Title: Tryptophan (entries 1 to 290 of 1162)

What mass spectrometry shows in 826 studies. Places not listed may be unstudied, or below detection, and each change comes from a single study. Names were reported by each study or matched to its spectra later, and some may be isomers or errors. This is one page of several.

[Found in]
blood plasma (Homo sapiens): 80 studies
blood serum (Homo sapiens): 44 studies
liver (Mus musculus): 42 studies
blood serum (Mus musculus): 39 studies
blood plasma (Mus musculus): 26 studies
feces (Mus musculus): 23 studies
feces (Homo sapiens): 22 studies
urine (Homo sapiens): 22 studies
heart (Mus musculus): 17 studies
kidney (Mus musculus): 14 studies
cecal contents (Mus musculus): 13 studies
infected red blood cells (Plasmodium falciparum with Homo sapiens): 11 studies
lung (Mus musculus): 10 studies
cultured cells (Escherichia coli): 9 studies
skeletal muscle (Mus musculus): 8 studies
brain (Mus musculus): 8 studies
gastrocnemius muscle (Mus musculus): 8 studies
cerebrospinal fluid (Homo sapiens): 7 studies
K562 cells (Homo sapiens): 7 studies
bone marrow-derived macrophages (Mus musculus): 7 studies
cecum (Mus musculus): 7 studies
hippocampus (Mus musculus): 7 studies
blood plasma (Rattus norvegicus): 7 studies
liver (Rattus norvegicus): 7 studies
stool (Homo sapiens): 6 studies
red blood cells (Homo sapiens): 6 studies
liver (Homo sapiens): 6 studies
retina (Mus musculus): 6 studies
cerebrospinal fluid (Mus musculus): 6 studies
cultured cells (Saccharomyces cerevisiae): 6 studies
MDA-MB-231 cells (Homo sapiens): 5 studies
A549 cells (Homo sapiens): 5 studies
spleen (Mus musculus): 5 studies
fruit (Solanum lycopersicum): 5 studies
feces (microbial community with Homo sapiens): 5 studies
skeletal muscle (Bos taurus): 4 studies
HEK293T cells (Homo sapiens): 4 studies
saliva (Homo sapiens): 4 studies
blood (Homo sapiens): 4 studies
MCF-7 cells (Homo sapiens): 4 studies
left ventricle (Homo sapiens): 4 studies
leaf (Lactuca sativa): 4 studies
CD8+ T cells (Mus musculus): 4 studies
urine (Mus musculus): 4 studies
blood serum (Rattus norvegicus): 4 studies
hippocampus (Rattus norvegicus): 4 studies
feces (Acinonyx jubatus): 3 studies
whole body (Drosophila melanogaster): 3 studies
breast milk (Homo sapiens): 3 studies
U2OS cells (Homo sapiens): 3 studies
small intestine contents (Mus musculus): 3 studies
brown adipose tissue (Mus musculus): 3 studies
quadriceps muscle (Mus musculus): 3 studies
colon (Mus musculus): 3 studies
cortex (Mus musculus): 3 studies
leaf (Ocimum basilicum): 3 studies
cultured cells (Streptococcus mutans): 3 studies
bulb (Allium sativum): 2 studies
fruit (Ananas comosus): 2 studies
seedling (Arabidopsis thaliana): 2 studies
leaf (Arabidopsis thaliana): 2 studies
seed (Arachis hypogaea): 2 studies
muscle (Bos taurus): 2 studies
uterine fluid (Bos taurus): 2 studies
leaf (Brassica oleracea): 2 studies
tea leaf (Camellia sinensis): 2 studies
blood serum (Canis lupus familiaris): 2 studies
duodenum (Canis lupus familiaris): 2 studies
ileum (Canis lupus familiaris): 2 studies
colon (Canis lupus familiaris): 2 studies
rectum (Canis lupus familiaris): 2 studies
fruit (Capsicum annuum): 2 studies
feces (Ceratotherium simum simum): 2 studies
fruit (Citrus sinensis): 2 studies
fruit peel (Citrus x paradisi): 2 studies
larva (Danio rerio): 2 studies
liver (Danio rerio): 2 studies
head (Drosophila melanogaster): 2 studies
fruit (Fragaria x ananassa): 2 studies
egg white (Gallus gallus): 2 studies
breast cancer cell lines (Homo sapiens): 2 studies
kidney cancer cell lines (Homo sapiens): 2 studies
liver cancer cell lines (Homo sapiens): 2 studies
prostate cancer cell lines (Homo sapiens): 2 studies
skin (Homo sapiens): 2 studies
sputum (Homo sapiens): 2 studies
pancreas (Homo sapiens): 2 studies
MDA-MB-468 cells (Homo sapiens): 2 studies
AML cell lines (Homo sapiens): 2 studies
vitreous humor (Homo sapiens): 2 studies
fibroblasts (Homo sapiens): 2 studies
pluripotent stem cells (Homo sapiens): 2 studies
induced neurons (Homo sapiens): 2 studies
skeletal muscle (Homo sapiens): 2 studies
PC-3 cells (Homo sapiens): 2 studies
multiple myeloma cells (Homo sapiens): 2 studies
CAR T cells (Homo sapiens): 2 studies
HT-1080 cells (Homo sapiens): 2 studies
xenograft tumor (Homo sapiens with Mus musculus): 2 studies
BT-474 cells (Homo sapiens): 2 studies
A375 cells (Homo sapiens): 2 studies
right ventricle (Homo sapiens): 2 studies
cerebellum (Homo sapiens): 2 studies
HEK293 cells (Homo sapiens): 2 studies
SEM cells (Homo sapiens): 2 studies
beer (Hordeum vulgare): 2 studies
embryo (Hordeum vulgare): 2 studies
flower (Lavandula angustifolia): 2 studies
cecal contents (Mesocricetus auratus): 2 studies
tumor interstitial fluid (Mus musculus): 2 studies
esophagus (Mus musculus): 2 studies
small intestine (Mus musculus): 2 studies
duodenum (Mus musculus): 2 studies
ileum (Mus musculus): 2 studies
jejunum (Mus musculus): 2 studies
bone marrow (Mus musculus): 2 studies
placenta (Mus musculus): 2 studies
hypothalamus (Mus musculus): 2 studies
soleus muscle (Mus musculus): 2 studies
blood (Mus musculus): 2 studies
cecal contents (Mus musculus with Clostridium sporogenes): 2 studies
feces (Mus musculus with Clostridium sporogenes): 2 studies
heart ventricle (Mus musculus): 2 studies
CD4+ T cells (Mus musculus): 2 studies
macrophages (Mus musculus): 2 studies
peritoneal macrophages (Mus musculus): 2 studies
red blood cells (Mus musculus): 2 studies
cerebral cortex (Mus musculus): 2 studies
colon contents (Mus musculus): 2 studies
frontal cortex (Mus musculus): 2 studies
leaf (Oryza sativa): 2 studies
grain (Oryza sativa): 2 studies
seed (Papaver somniferum): 2 studies
hypothalamus (Rattus norvegicus): 2 studies
brain (Rattus norvegicus): 2 studies
urine (Rattus norvegicus): 2 studies
heart (Rattus norvegicus): 2 studies
right ventricle (Rattus norvegicus): 2 studies
lung (Rattus norvegicus): 2 studies
cultured cells (Salmonella enterica): 2 studies
stem (Solanum lycopersicum): 2 studies
fruit (Solanum melongena): 2 studies
cultured cells (Staphylococcus aureus): 2 studies
wine (Vitis vinifera): 2 studies
red wine (Vitis vinifera): 2 studies
leaf (Zea mays): 2 studies
kernel (Zea mays): 2 studies
feces (microbial community with Mus musculus): 2 studies
cultured cells (Acinetobacter johnsonii): 1 study
cultured cells (Acinetobacter radioresistens): 1 study
plant tissue (Aconitum carmichaelii): 1 study
eggs (Aedes albopictus): 1 study
plant tissue (Albizia julibrissin): 1 study
leek (Allium ampeloprasum): 1 study
bulb (Allium cepa): 1 study
dried bulb powder (Allium cepa): 1 study
edible part (Allium cepa): 1 study
several tissues (Allium macrostemon): 1 study
edible part (Allium sativum): 1 study
plant tissue (Amorpha fruticosa): 1 study
herb (Anethum graveolens): 1 study
bile (Animalia): 1 study
whole animal (Aphaenogaster picea): 1 study
honey (Apis mellifera): 1 study
whole body (Apis mellifera): 1 study
gut (Apis mellifera): 1 study
brain (Apis mellifera): 1 study
stalk (Apium graveolens): 1 study
shoot (Arabidopsis thaliana): 1 study
whole plant (Arabidopsis thaliana): 1 study
seedling shoots (Arabidopsis thaliana): 1 study
inflorescence (Arabidopsis thaliana): 1 study
root (Arabidopsis thaliana): 1 study
mixed tissues (Ardisia japonica): 1 study
plant tissue (Arundina graminifolia): 1 study
plant tissue (Astragalus membranaceus): 1 study
cultured cells (Auxenochlorella protothecoides): 1 study
merozoites (Babesia divergens): 1 study
cultured cells (Bacillus subtilis): 1 study
cultured cells (Bacteria): 1 study
cultured cells (Bacteroides fragilis): 1 study
cultured cells (Bacteroides thetaiotaomicron): 1 study
plant tissue (Bassia scoparia): 1 study
cultured cells (Beauveria bassiana): 1 study
plant tissue (Begonia cucullata): 1 study
plant tissue (Bergenia purpurascens): 1 study
leaf (Beta vulgaris): 1 study
juice (Beta vulgaris with Daucus carota with Malus domestica with Zingiber officinale with Citrus limon): 1 study
stem (Beta vulgaris): 1 study
edible part (Beta vulgaris): 1 study
buffalo jerky (Bison bison with Piper nigrum): 1 study
plant tissue (Bletilla striata): 1 study
plant tissue (Boehmeria nivea): 1 study
silkworm (Bombyx mori): 1 study
blood serum (Bos indicus): 1 study
beef jerky (Bos taurus): 1 study
yogurt drink (Bos taurus): 1 study
chocolate milk (Bos taurus with Theobroma cacao): 1 study
beef muscle (Bos taurus): 1 study
low-fat milk (Bos taurus): 1 study
sausage (Bos taurus with Sus scrofa): 1 study
ground meat (Bos taurus): 1 study
yogurt (Bos taurus): 1 study
adipose tissue (Bos taurus): 1 study
cheese (Bos taurus): 1 study
blood serum (Bos taurus): 1 study
blood plasma (Bos taurus): 1 study
leaf (Brassica juncea): 1 study
hypocotyl explant (Brassica napus): 1 study
root (Brassica napus with Plasmodiophora brassicae): 1 study
seedling (Brassica napus with Plasmodiophora brassicae): 1 study
leaf (Brassica nigra): 1 study
cauliflower (Brassica oleracea): 1 study
broccoli (Brassica oleracea): 1 study
Brussels sprout (Brassica oleracea): 1 study
cabbage (Brassica rapa): 1 study
cultured cells (Breviolum minutum): 1 study
whole animal (Caenorhabditis elegans): 1 study
L1 larva (Caenorhabditis elegans): 1 study
several tissues (Callistemon rigidus): 1 study
plant tissue (Calystegia hederacea): 1 study
tea leaf (Camellia sinensis with Jasminum sambac): 1 study
dark tea (Camellia sinensis): 1 study
green tea (Camellia sinensis): 1 study
oolong tea (Camellia sinensis): 1 study
white tea (Camellia sinensis): 1 study
processed tea leaf (Camellia sinensis): 1 study
cultured cells (Candida albicans): 1 study
blood plasma (Canis lupus familiaris): 1 study
multiple tissues (Canna indica): 1 study
seed (Cannabis sativa): 1 study
blood plasma (Capra hircus): 1 study
milk (Capra hircus): 1 study
dried fruit (Capsicum annuum): 1 study
flower (Capsicum annuum): 1 study
leaf (Capsicum annuum): 1 study
stem (Capsicum annuum): 1 study
green chili pepper (Capsicum annuum): 1 study
edible part (Capsicum annuum): 1 study
mixed tissues (Carica papaya): 1 study
whole larvae (Centroptilum triangulifer): 1 study
protonema (Ceratodon purpureus): 1 study
plant tissue (Cercis glabra): 1 study
plant tissue (Cheniella glauca): 1 study
hemolymph (Cherax tenuimanus): 1 study
edible part (Cicer arietinum): 1 study
plant tissue (Cinnamomum camphora): 1 study
leaf (Citrus): 1 study
fruit flesh (Citrus aurantiifolia): 1 study
fruit peel (Citrus limon): 1 study
fruit peel (Citrus paradisi): 1 study
fruit (Citrus paradisi): 1 study
fruit flesh (Citrus reticulata): 1 study
fruit juice (Citrus sinensis): 1 study
orange (Citrus sinensis): 1 study
fruit peel (Citrus sinensis): 1 study
several tissues (Citrus trifoliata): 1 study
fruit peel (Citrus x meyeri): 1 study
fruit pulp (Citrus x sinensis): 1 study
fruit peel (Citrus x sinensis): 1 study
plant tissue (Clematis chinensis): 1 study
fish muscle (Clupea harengus): 1 study
coconut (Cocos nucifera): 1 study
plant tissue (Coffea arabica): 1 study
root (Colocasia esculenta): 1 study
plant tissue (Coptis chinensis): 1 study
several tissues (Coriandrum sativum): 1 study
fruit (Cormus domestica): 1 study
mother bulb (Corydalis yanhusuo): 1 study
son bulb (Corydalis yanhusuo): 1 study
mixed tissues (Crataegus pinnatifida): 1 study
cultured cells (Cryptococcus neoformans): 1 study
fruit (Cucumis melo): 1 study
galia melon (Cucumis melo): 1 study
fruit (Cucumis sativus): 1 study
plant tissue (Cucurbita moschata): 1 study
plant tissue (Cycas revoluta): 1 study
root (Cynodon transvaalensis with Belonolaimus longicaudatus): 1 study
plant tissue (Cyperus rotundus): 1 study
whole larva (Danio rerio): 1 study
embryo (Danio rerio): 1 study
brain (Danio rerio): 1 study
eye (Danio rerio): 1 study
fin (Danio rerio): 1 study
heart (Danio rerio): 1 study
intestine (Danio rerio): 1 study
muscle (Danio rerio): 1 study
blood serum (Danio rerio): 1 study
carrot juice (Daucus carota): 1 study
root (Daucus carota): 1 study